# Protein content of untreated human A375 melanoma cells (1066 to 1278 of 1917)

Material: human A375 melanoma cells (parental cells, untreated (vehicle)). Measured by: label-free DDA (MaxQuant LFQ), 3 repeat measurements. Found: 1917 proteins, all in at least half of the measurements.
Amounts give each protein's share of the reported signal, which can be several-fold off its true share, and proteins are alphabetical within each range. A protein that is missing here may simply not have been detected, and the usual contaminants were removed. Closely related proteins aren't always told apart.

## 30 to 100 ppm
ACBD3 (Golgi resident protein GCP60); ACO2 (Aconitate hydratase, mitochondrial); ADK (Adenosine kinase); AK4 (Adenylate kinase 4, mitochondrial); AKR1A1 (Aldo-keto reductase family 1 member A1); ANXA4 (Annexin A4); ANXA7 (Annexin A7); AP1M1 (AP-1 complex subunit mu-1); ATG3 (Ubiquitin-like-conjugating enzyme ATG3).
ATL3 (Atlastin-3); ATP5MF (ATP synthase F(0) complex subunit f, mitochondrial); ATP5MG (ATP synthase F(0) complex subunit g, mitochondrial); ATP5MK (ATP synthase F(0) complex subunit k, mitochondrial); ATP5PO (ATP synthase peripheral stalk subunit OSCP, mitochondrial); BAG2 (BAG family molecular chaperone regulator 2); BAG3 (BAG family molecular chaperone regulator 3); BASP1 (Brain acid soluble protein 1); BOP1 (Ribosome biogenesis protein BOP1).
BPNT2 (Golgi-resident adenosine 3',5'-bisphosphate 3'-phosphatase); BYSL (Bystin); CA9 (Carbonic anhydrase 9); CARHSP1 (Calcium-regulated heat-stable protein 1); CARM1 (Histone-arginine methyltransferase CARM1); CAVIN3 (Caveolae-associated protein 3); CCDC47 (PAT complex subunit CCDC47); CDH2 (Cadherin-2); CDK2/CDK3 (Cyclin-dependent kinase 2).
CDK6 (Cyclin-dependent kinase 6); CHP1 (Calcineurin B homologous protein 1); CIAPIN1 (Anamorsin); CIRBP (Cold-inducible RNA-binding protein); CKAP5 (Cytoskeleton-associated protein 5); CLTB (Clathrin light chain B); COLGALT1 (Procollagen galactosyltransferase 1); COPS3 (COP9 signalosome complex subunit 3); COPZ1 (Coatomer subunit zeta-1).
COX17 (Cytochrome c oxidase copper chaperone); COX5B (Cytochrome c oxidase subunit 5B, mitochondrial); CPOX (Oxygen-dependent coproporphyrinogen-III oxidase, mitochondrial); CRIP2 (Cysteine-rich protein 2); CRK (Adapter molecule crk); CRYBG1 (Beta/gamma crystallin domain-containing protein 1); CUL4B (Cullin-4B); CUTA (Protein CutA); CYRIB (CYFIP-related Rac1 interactor B).
DDT/DDTL (D-dopachrome decarboxylase); DDX27 (Probable ATP-dependent RNA helicase DDX27); DDX42 (ATP-dependent RNA helicase DDX42); DDX46 (Probable ATP-dependent RNA helicase DDX46); DENR (Density-regulated protein); DFFA (DNA fragmentation factor subunit alpha); DNAJC8 (DnaJ homolog subfamily C member 8); DPP3 (Dipeptidyl peptidase 3); DRG1 (Developmentally-regulated GTP-binding protein 1).
DYNLRB1/DYNLRB2 (Dynein light chain roadblock-type 1); EDC4 (Enhancer of mRNA-decapping protein 4); EEA1 (Early endosome antigen 1); EIF2AK2 (Interferon-induced, double-stranded RNA-activated protein kinase); EIF4E (Eukaryotic translation initiation factor 4E); EIF4G2 (Eukaryotic translation initiation factor 4 gamma 2); ELAC2 (Zinc phosphodiesterase ELAC protein 2); ELOB (Elongin-B); ETHE1 (Persulfide dioxygenase ETHE1, mitochondrial).
FAM120A (Constitutive coactivator of PPAR-gamma-like protein 1); FOSL1 (Fos-related antigen 1); FXR2 (RNA-binding protein FXR2); G3BP2 (Ras GTPase-activating protein-binding protein 2); GATD3 (Glutamine amidotransferase-like class 1 domain-containing protein 3, mitochondrial); GCLM (Glutamate--cysteine ligase regulatory subunit); GCSH (Glycine cleavage system H protein, mitochondrial); GET3 (ATPase GET3); GGCT (Gamma-glutamylcyclotransferase).
GNAI3 (Guanine nucleotide-binding protein G(i) subunit alpha-3); GPD2 (Glycerol-3-phosphate dehydrogenase, mitochondrial); GPS1 (COP9 signalosome complex subunit 1); GRB2 (Growth factor receptor-bound protein 2); GRWD1 (Glutamate-rich WD repeat-containing protein 1); GTSF1 (Gametocyte-specific factor 1); HACD3 (Very-long-chain (3R)-3-hydroxyacyl-CoA dehydratase 3); HAT1 (Histone acetyltransferase type B catalytic subunit); HCCS (Holocytochrome c-type synthase).
HCFC1 (Host cell factor 1); HDGFL2 (Hepatoma-derived growth factor-related protein 2); HEXB (Beta-hexosaminidase subunit beta); HEXIM1 (Protein HEXIM1); HMGB3 (High mobility group protein B3); HMGN1 (Non-histone chromosomal protein HMG-14); HMOX2 (Heme oxygenase 2); HNRNPH2 (Heterogeneous nuclear ribonucleoprotein H2); HP1BP3 (Heterochromatin protein 1-binding protein 3).
HSD17B12 (Very-long-chain 3-oxoacyl-CoA reductase); HSPBP1 (Hsp70-binding protein 1); HYPK (Huntingtin-interacting protein K); IDH3G (Isocitrate dehydrogenase [NAD] subunit gamma, mitochondrial); IFITM3 (Interferon-induced transmembrane protein 3); IPO9 (Importin-9); JPT2 (Jupiter microtubule associated homolog 2); KPNA3 (Importin subunit alpha-4); KRR1 (KRR1 small subunit processome component homolog).
LAMP2 (Lysosome-associated membrane glycoprotein 2); LAMTOR5 (Ragulator complex protein LAMTOR5); LGALS3 (Galectin-3); LGALS3BP (Galectin-3-binding protein); LIMA1 (LIM domain and actin-binding protein 1); LSM8 (U6 snRNA-associated Sm-like protein LSm8); LUC7L3 (Luc7-like protein 3); LYPLA1 (Acyl-protein thioesterase 1); MACF1 (Microtubule-actin cross-linking factor 1, isoforms 1/2/3/4/5).
MAGED2 (Melanoma-associated antigen D2); ME2 (NAD-dependent malic enzyme, mitochondrial); MEAK7 (MTOR-associated protein MEAK7); MLEC (Malectin); MPDU1 (Mannose-P-dolichol utilization defect 1 protein); MSH6 (DNA mismatch repair protein Msh6); NAA10 (N-alpha-acetyltransferase 10); NAA50 (N-alpha-acetyltransferase 50); NPC2 (NPC intracellular cholesterol transporter 2).
NPM3 (Nucleoplasmin-3); NSF (Vesicle-fusing ATPase); OXSR1 (Serine/threonine-protein kinase OSR1); PAFAH1B3 (Platelet-activating factor acetylhydrolase IB subunit alpha1); PAPSS1 (Bifunctional 3'-phosphoadenosine 5'-phosphosulfate synthase 1); PAWR (PRKC apoptosis WT1 regulator protein); PDCD11 (Protein RRP5 homolog); PDLIM4 (PDZ and LIM domain protein 4); PDS5A (Sister chromatid cohesion protein PDS5 homolog A).
PES1 (Pescadillo homolog); PFDN4 (Prefoldin subunit 4); PGRMC1 (Membrane-associated progesterone receptor component 1); PGRMC2 (Membrane-associated progesterone receptor component 2); PIR (Pirin); PITPNB (Phosphatidylinositol transfer protein beta isoform); PLAUR (Urokinase plasminogen activator surface receptor); PML (Protein PML); PMM2 (Phosphomannomutase 2).
PPIH (Peptidyl-prolyl cis-trans isomerase H); PPP1R12A (Protein phosphatase 1 regulatory subunit 12A); PPP1R14B (Protein phosphatase 1 regulatory subunit 14B); PPP5C (Serine/threonine-protein phosphatase 5); PPT1 (Palmitoyl-protein thioesterase 1); PRAF2 (PRA1 family protein 2); PREP (Prolyl endopeptidase); PRKAR2A (cAMP-dependent protein kinase type II-alpha regulatory subunit); PRPF31 (U4/U6 small nuclear ribonucleoprotein Prp31).
PSMD10 (26S proteasome non-ATPase regulatory subunit 10); PTPA (Serine/threonine-protein phosphatase 2A activator); PTPN1 (Tyrosine-protein phosphatase non-receptor type 1); PUM3 (Pumilio homolog 3); PYCR2 (Pyrroline-5-carboxylate reductase 2); PYGL (Glycogen phosphorylase, liver form); RAB21 (Ras-related protein Rab-21); RAB8A (Ras-related protein Rab-8A); RALY (RNA-binding protein Raly).
RANBP2 (E3 SUMO-protein ligase RanBP2); RAVER1 (Ribonucleoprotein PTB-binding 1); RNPS1 (RNA-binding protein with serine-rich domain 1); ROCK2 (Rho-associated protein kinase 2); RPA2 (Replication protein A 32 kDa subunit); RPL32 (Large ribosomal subunit protein eL32); RPL7L1 (Ribosomal protein uL30-like); RRS1 (Ribosome biogenesis regulatory protein homolog); SAR1B (Small COPII coat GTPase SAR1B).
SEC24C (Protein transport protein Sec24C); SF3A2 (Splicing factor 3A subunit 2); SGTA (Small glutamine-rich tetratricopeptide repeat-containing protein alpha); SKIC8 (Superkiller complex protein 8); SLC25A22 (Mitochondrial glutamate carrier 1); SLC25A4 (ADP/ATP translocase 1); SMARCA5 (SWI/SNF-related matrix-associated actin-dependent regulator of chromatin subfamily A member 5); SMARCC1 (SWI/SNF complex subunit SMARCC1); SMC1A (Structural maintenance of chromosomes protein 1A).
SMC3 (Structural maintenance of chromosomes protein 3); SNW1 (SNW domain-containing protein 1); SPANXC/SPANXD (Sperm protein associated with the nucleus on the X chromosome C); STK24 (Serine/threonine-protein kinase 24); TAF15 (TATA-binding protein-associated factor 2N); TFAM (Transcription factor A, mitochondrial); THBS1 (Thrombospondin-1); TIAL1/TIA1 (Nucleolysin TIAR); TICAM2/TMED7 (TIR domain-containing adapter molecule 2).
TIMM13 (Mitochondrial import inner membrane translocase subunit Tim13); TIMM44 (Mitochondrial import inner membrane translocase subunit TIM44); TIPRL (TIP41-like protein); TM9SF3 (Transmembrane 9 superfamily member 3); TMED2 (Transmembrane emp24 domain-containing protein 2); TMED4 (Transmembrane emp24 domain-containing protein 4); TMED9 (Transmembrane emp24 domain-containing protein 9); TOP2A (DNA topoisomerase 2-alpha); TOR1AIP1 (Torsin-1A-interacting protein 1).
TRMT10C (tRNA methyltransferase 10 homolog C); TSR1 (Pre-rRNA-processing protein TSR1 homolog); TXLNA (Alpha-taxilin); UBA5 (Ubiquitin-like modifier-activating enzyme 5); UBE2C (Ubiquitin-conjugating enzyme E2 C); UBR4 (E3 ubiquitin-protein ligase UBR4); UBTF (Nucleolar transcription factor 1); UGDH (UDP-glucose 6-dehydrogenase); UMPS (Uridine 5'-monophosphate synthase).
UQCRFS1 (Cytochrome b-c1 complex subunit Rieske, mitochondrial); USO1 (General vesicular transport factor p115); USP7 (Ubiquitin carboxyl-terminal hydrolase 7); VASP (Vasodilator-stimulated phosphoprotein); VPS26A (Vacuolar protein sorting-associated protein 26A); VPS28 (Vacuolar protein sorting-associated protein 28 homolog); VPS4B (Vacuolar protein sorting-associated protein 4B); WBP11 (WW domain-binding protein 11); WDR12 (Ribosome biogenesis protein WDR12).
XPNPEP1 (Xaa-Pro aminopeptidase 1); XPOT (Exportin-T); YKT6 (Synaptobrevin homolog YKT6); ZMPSTE24 (CAAX prenyl protease 1 homolog); ZPR1 (Zinc finger protein ZPR1); ZRANB2 (Zinc finger Ran-binding domain-containing protein 2).